## ufc-1, Ubiquitin-fold modifier-conjugating enzyme 1, Caenorhabditis elegans

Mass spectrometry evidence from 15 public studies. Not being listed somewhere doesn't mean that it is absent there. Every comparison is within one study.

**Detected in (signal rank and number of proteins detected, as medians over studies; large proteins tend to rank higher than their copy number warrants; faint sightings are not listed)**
L4 larva [no. 1300 of 6000 (1 study)]
young adult [no. 2000 of 4900 (1 study)]
whole organism [no. 2100 of 4500 (3 studies, 1900 to 2700)]
dauer larva [no. 1800 of 3100 (1 study)]
whole body [no. 2400 of 5100 (5 studies, 720 to 3200)]
larva [no. 1900 of 3300 (1 study)]
whole animal [no. 3000 of 6000 (1 study)]

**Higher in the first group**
day 6 vs day 0, wild type [insoluble protein aggregates from Caenorhabditis elegans]: 2.6× (n=3)

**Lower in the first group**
adult day 10 vs adult day 5 [single whole adult Caenorhabditis elegans worms]: 1.6× (n=10)
added Sip1 vs no added chaperone [insoluble fraction of lysate from non-synchronized hsp-17 deletion Caenorhabditis elegans heated at 37 °C]: 1.8× (n=4)